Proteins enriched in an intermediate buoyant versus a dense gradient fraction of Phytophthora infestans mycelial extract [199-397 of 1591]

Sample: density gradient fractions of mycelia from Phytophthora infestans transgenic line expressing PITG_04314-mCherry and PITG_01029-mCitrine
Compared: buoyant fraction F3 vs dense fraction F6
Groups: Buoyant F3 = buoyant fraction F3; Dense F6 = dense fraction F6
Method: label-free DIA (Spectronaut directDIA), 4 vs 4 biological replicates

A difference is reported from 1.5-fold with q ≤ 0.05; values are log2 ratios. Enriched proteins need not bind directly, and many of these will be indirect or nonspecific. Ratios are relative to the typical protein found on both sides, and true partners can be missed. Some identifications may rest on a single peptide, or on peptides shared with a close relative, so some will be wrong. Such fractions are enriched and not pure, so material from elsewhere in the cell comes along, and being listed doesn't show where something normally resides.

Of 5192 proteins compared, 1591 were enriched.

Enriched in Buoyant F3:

| gene | protein | log2 ratio |
| --- | --- | --- |
| PITG_13927 | conserved hypothetical protein | +5.1 |
| PITG_18776 | cytochrome c1, mitochondrial precursor | +5.1 |
| PITG_11433 | conserved hypothetical protein | +5.1 |
| PITG_10993 | CASP-like protein | +5.1 |
| PITG_09092 | nucleoside diphosphate kinase, putative | +5.1 |
| PITG_03160 | ubiquitin family protein, putative | +5.1 |
| PITG_08001 | glucosylceramidase, putative | +5.1 |
| PITG_01705 | hypothetical protein | +5.1 |
| PITG_19514 | conserved hypothetical protein | +5.1 |
| PITG_06716 | tafazzin-like protein | +5.1 |
| PITG_01223 | conserved hypothetical protein | +5.1 |
| PITG_17495 | protein kinase, putative | +5.0 |
| PITG_05115 | HECT E3 ubiquitin ligase, putative | +5.0 |
| PITG_03570 | conserved hypothetical protein | +5.0 |
| PITG_20251 | Sulfate Permease (SulP) Family | +5.0 |
| PITG_11862 | conserved hypothetical protein | +5.0 |
| PITG_18171 | mitochondrial 2-oxoglutarate/malate carrier protein, putative | +5.0 |
| PITG_00037 | conserved hypothetical protein | +5.0 |
| PITG_06325 | conserved hypothetical protein | +5.0 |
| PITG_09290 | conserved hypothetical protein | +5.0 |
| PITG_03966 | NhaC Na:H antiporter (NhaC) family protein | +5.0 |
| PITG_13939 | conserved hypothetical protein | +5.0 |
| PITG_05079 | glycosyltransferase | +5.0 |
| PITG_14924 | conserved hypothetical protein | +5.0 |
| PITG_15815 | transmembrane protein, putative | +5.0 |
| PITG_01457 | conserved hypothetical protein | +5.0 |
| PITG_17480 | sodium-coupled neutral amino acid transporter, putative | +5.0 |
| PITG_00664 | conserved hypothetical protein | +5.0 |
| PITG_07948 | choline dehydrogenase, putative | +5.0 |
| PITG_14561 | Chloride Channel (ClC) Family | +5.0 |
| PITG_12108 | conserved hypothetical protein | +5.0 |
| PITG_13074 | cysteine protease family C01A, putative | +5.0 |
| PITG_10449 | ATP-binding Cassette (ABC) Superfamily | +4.9 |
| PITG_01290 | peptidyl-prolyl cis-trans isomerase C | +4.9 |
| PITG_12347 | conserved hypothetical protein | +4.9 |
| PITG_09553 | conserved hypothetical protein | +4.9 |
| PITG_19750 | conserved hypothetical protein | +4.9 |
| PITG_09724 | conserved hypothetical protein | +4.9 |
| PITG_19768 | conserved hypothetical protein | +4.9 |
| PITG_03642 | conserved hypothetical protein | +4.9 |
| PITG_15639 | hypothetical protein | +4.9 |
| PITG_08426 | glycoprotein-N-acetylgalactosamine 3-beta-galactosyltransferase, putative | +4.9 |
| PITG_14935 | Mitochondrial Carrier (MC) Family | +4.9 |
| PITG_19772 | hypothetical protein | +4.9 |
| PITG_06428 | callose synthase, putative | +4.9 |
| PITG_06538 | ATP-binding Cassette (ABC) Superfamily | +4.9 |
| PITG_17049 | ATP-binding Cassette (ABC) Superfamily | +4.9 |
| PITG_00265 | Mitochondrial Carrier (MC) Family | +4.9 |
| PITG_03575 | anoctamin-like protein | +4.9 |
| PITG_09963 | cellulose synthase catalytic subunit, putative | +4.9 |
| PITG_17249 | Chloride Channel (ClC) Family | +4.9 |
| PITG_02577 | conserved hypothetical protein | +4.9 |
| PITG_08747 | Mitochondrial Carrier (MC) Family | +4.9 |
| PITG_14285 | vesicle-associated membrane protein, putative | +4.9 |
| PITG_08072 | conserved hypothetical protein | +4.9 |
| PITG_12342 | sulfite oxidase, putative | +4.9 |
| PITG_09449 | SCO1 family protein | +4.9 |
| PITG_14919 | transmembrane protein, putative | +4.9 |
| PITG_01353 | UDP-N-acetylglucosamine transferase subunit, putative | +4.9 |
| PITG_14970 | protein kinase, putative | +4.9 |
| PITG_07277 | exopolysaccharide phosphotransferase, putative | +4.8 |
| PITG_09597 | conserved hypothetical protein | +4.8 |
| PITG_03376 | endomembrane protein 70-like protein, putative | +4.8 |
| PITG_10889 | conserved hypothetical protein | +4.8 |
| PITG_00842 | copine-like protein, putative | +4.8 |
| PITG_21602 | pro-apoptotic serine protease nma111-like protein | +4.8 |
| PITG_13634 | conserved hypothetical protein | +4.8 |
| PITG_11705 | conserved hypothetical protein | +4.8 |
| PITG_11735 | conserved hypothetical protein | +4.8 |
| PITG_17095 | tricarboxylate transporter, putative | +4.8 |
| PITG_08435 | glycoside hydrolase, putative | +4.8 |
| PITG_02124 | protein kinase, putative | +4.8 |
| PITG_01227 | conserved hypothetical protein | +4.8 |
| PITG_03417 | Mitochondrial Carrier (MC) Family | +4.8 |
| PITG_17254 | conserved hypothetical protein | +4.8 |
| PITG_10674 | CorA Metal Ion Transporter (MIT) Family | +4.8 |
| PITG_18328 | conserved hypothetical protein | +4.8 |
| PITG_11071 | conserved hypothetical protein | +4.8 |
| PITG_12049 | conserved hypothetical protein | +4.7 |
| PITG_01963 | conserved hypothetical protein | +4.7 |
| PITG_16666 | conserved hypothetical protein | +4.7 |
| PITG_08874 | conserved hypothetical protein | +4.7 |
| PITG_14473 | conserved hypothetical protein | +4.7 |
| PITG_02106 | conserved hypothetical protein | +4.7 |
| PITG_05660 | putative GPI-anchored serine rich tenascin-like glycoprotein | +4.7 |
| PITG_09472 | conserved hypothetical protein | +4.7 |
| PITG_18747 | GlcNac transferase | +4.7 |
| PITG_12563 | Mitochondrial Carrier (MC) Family | +4.7 |
| PITG_10152 | calcium-binding atopy-related autoantigen-like protein | +4.7 |
| PITG_12684 |  | +4.7 |
| PITG_06127 | conserved hypothetical protein | +4.7 |
| PITG_13344 | Cytochrome Oxidase Biogenesis (Oxa1) Family | +4.7 |
| PITG_00882 | ATP-binding Cassette (ABC) Superfamily | +4.7 |
| PITG_17325 | lipase, putative | +4.7 |
| PITG_10663 | Multidrug/Oligosaccharidyl-lipid/Polysaccharide (MOP) Flippase Superfamily | +4.7 |
| PITG_15149 | conserved hypothetical protein | +4.7 |
| PITG_01125 | Drug/Metabolite Transporter (DMT) Superfamily | +4.7 |
| PITG_16808 | ATP-binding Cassette (ABC) Superfamily | +4.7 |
| PITG_02909 | carbohydrate-binding protein, putative | +4.7 |
| PITG_09548 | syntaxin-like protein | +4.7 |
| PITG_00702 | conserved hypothetical protein | +4.7 |
| PITG_01626 | Drug/Metabolite Transporter (DMT) Superfamily | +4.7 |
| PITG_00588 | cathepsin, cysteine protease family C01A, putative | +4.7 |
| PITG_02660 | conserved hypothetical protein | +4.7 |
| PITG_02103 | glycoside hydrolase, putative | +4.7 |
| PITG_09669 | protein kinase | +4.6 |
| PITG_16061 | sodium/potassium-transporting ATPase subunit alpha, putative | +4.6 |
| PITG_04380 | hypothetical protein | +4.6 |
| PITG_12318 | ATP-binding Cassette (ABC) Superfamily | +4.6 |
| PITG_07233 | GPI inositol-deacylase, putative | +4.6 |
| PITG_10284 | cellulose binding elicitor lectin (CBEL), putative | +4.6 |
| PITG_03303 | conserved hypothetical protein | +4.6 |
| PITG_07384 | isoamyl acetate-hydrolyzing esterase 1 | +4.6 |
| PITG_13588 | conserved hypothetical protein | +4.6 |
| PITG_13625 | conserved hypothetical protein | +4.6 |
| PITG_08578 | Mitochondrial Carrier (MC) Family | +4.6 |
| PITG_00442 | cytochrome c/c1 heme lyase, putative | +4.6 |
| PITG_12256 | anoctamin-like protein | +4.6 |
| PITG_09680 | conserved hypothetical protein | +4.6 |
| PITG_05496 | augmenter of liver regeneration | +4.6 |
| PITG_08801 | conserved hypothetical protein | +4.6 |
| PITG_05011 | 5A endo-1,4-betaglucanase, putative | +4.6 |
| PITG_12466 | Proton-dependent Oligopeptide Transporter (POT) Family | +4.6 |
| PITG_11755 | putative GPI-anchored serine-threonine rich hypothetical protein | +4.6 |
| PITG_02427 | conserved hypothetical protein | +4.6 |
| PITG_04274 | sulfatase-like protein | +4.6 |
| PITG_05151 | Amino Acid/Auxin Permease (AAAP) Family | +4.6 |
| PITG_07241 | Monovalent Cation:Proton Antiporter-1 (CPA1) Family | +4.6 |
| PITG_03970 | conserved hypothetical protein | +4.6 |
| PITG_03522 | GPI-anchor transamidase, putative | +4.6 |
| PITG_18008 | conserved hypothetical protein | +4.6 |
| PITG_03784 | conserved hypothetical protein | +4.5 |
| PITG_02122 | glucosamine-fructose-6-phosphate aminotransferase | +4.5 |
| PITG_18055 | mitochondrial inner membrane protease ATP23 | +4.5 |
| PITG_03910 | sulfhydryl oxidase, putative | +4.5 |
| PITG_19158 | conserved hypothetical protein | +4.5 |
| PITG_15565 | conserved hypothetical protein | +4.5 |
| PITG_16015 | ribonuclease, putative | +4.5 |
| PITG_04505 | transmembrane protein, putative | +4.5 |
| PITG_06647 | conserved hypothetical protein | +4.5 |
| PITG_11733 | pantothenate kinase, putative | +4.5 |
| PITG_08196 | conserved hypothetical protein | +4.5 |
| PITG_06385 | conserved hypothetical protein | +4.5 |
| PITG_09547 | conserved hypothetical protein | +4.5 |
| PITG_17594 | conserved hypothetical protein | +4.5 |
| PITG_06867 | conserved hypothetical protein | +4.5 |
| PITG_18786 | conserved hypothetical protein | +4.5 |
| PITG_14047 | conserved hypothetical protein | +4.5 |
| PITG_14835 | conserved hypothetical protein | +4.5 |
| PITG_07861 | carbohydrate-binding protein, putative | +4.5 |
| PITG_13391 | trans-acting enoyl reductase, putative | +4.5 |
| PITG_06281 | conserved hypothetical protein | +4.5 |
| PITG_14750 | conserved hypothetical protein | +4.5 |
| PITG_07297 | conserved hypothetical protein | +4.5 |
| PITG_01087 | cell division protease ftsH | +4.5 |
| PITG_06910 | Mitochondrial Carrier (MC) Family | +4.5 |
| PITG_06613 | hypothetical protein | +4.5 |
| PITG_01138 | beta-galactosidase, putative | +4.5 |
| PITG_13779 | conserved hypothetical protein | +4.5 |
| PITG_01932 | conserved hypothetical protein | +4.5 |
| PITG_05759 | conserved hypothetical protein | +4.5 |
| PITG_11993 | glycoside hydrolase, putative | +4.5 |
| PITG_11890 | putative GPI-anchored serine-threonine rich hypothetical protein | +4.5 |
| PITG_12308 | conserved hypothetical protein | +4.5 |
| PITG_05502 | calcineurin-like phosphoesterase, putative | +4.5 |
| PITG_16127 | conserved hypothetical protein | +4.5 |
| PITG_08009 | conserved hypothetical protein | +4.5 |
| PITG_10004 | selenoprotein W-related family, putative | +4.5 |
| PITG_00656 | conserved hypothetical protein | +4.5 |
| PITG_07968 | protein kinase, putative | +4.5 |
| PITG_17030 | conserved hypothetical protein | +4.5 |
| PITG_07284 | SEC14 cytosolic factor, putative | +4.4 |
| PITG_19461 | conserved hypothetical protein | +4.4 |
| PITG_14362 | vacuolar proton translocating ATPase A subunit, putative | +4.4 |
| PITG_08609 | endomembrane protein 70-like protein, putative | +4.4 |
| PITG_16211 | conserved hypothetical protein | +4.4 |
| PITG_02008 | cleavage induced hypothetical protein | +4.4 |
| PITG_18683 | avrblb2 family secreted RxLR effector peptide, putative | +4.4 |
| PITG_13660 | conserved hypothetical protein | +4.4 |
| PITG_03038 | Major Facilitator Superfamily (MFS) | +4.4 |
| PITG_11537 | mannosyl-oligosaccharide alpha-1,2-mannosidase, putative | +4.4 |
| PITG_06359 | conserved hypothetical protein | +4.4 |
| PITG_12427 | conserved hypothetical protein | +4.4 |
| PITG_09436 | conserved hypothetical protein | +4.4 |
| PITG_15761 | conserved hypothetical protein | +4.4 |
| PITG_01964 | conserved hypothetical protein | +4.4 |
| PITG_07276 | exopolysaccharide phosphotransferase, putative | +4.4 |
| PITG_08896 | conserved hypothetical protein | +4.4 |
| PITG_20102 | conserved hypothetical protein | +4.4 |
| PITG_08393 | conserved hypothetical protein | +4.4 |
| PITG_18233 | conserved hypothetical protein | +4.4 |
| PITG_15660 | mitochondrial carnitine/acylcarnitine carrier protein, putative | +4.4 |
| PITG_17041 | cardiolipin synthetase, putative | +4.4 |
| PITG_20346 | hypothetical protein | +4.4 |
| PITG_19004 | conserved hypothetical protein | +4.4 |
| PITG_12854 | Mitochondrial Carrier (MC) Family | +4.4 |
| PITG_15807 | conserved hypothetical protein | +4.4 |
| PITG_00746 | conserved hypothetical protein | +4.4 |
| PITG_00839 | conserved hypothetical protein | +4.4 |